**CAAX prenyl protease (ZMPSTE24), Cavia porcellus [H0VJD3]**

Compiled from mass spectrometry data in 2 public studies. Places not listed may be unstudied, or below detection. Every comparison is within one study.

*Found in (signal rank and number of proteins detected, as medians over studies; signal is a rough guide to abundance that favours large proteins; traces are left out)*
sclera	rank 2000 of 6100 (1 study)
retina	rank 2100 of 6600 (1 study)
choroid	rank 3100 of 6700 (1 study)

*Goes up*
aortic constriction plus isoproterenol heart failure vs sham control [left ventricle free wall of guinea pig hearts]: 1.3-fold (n=4)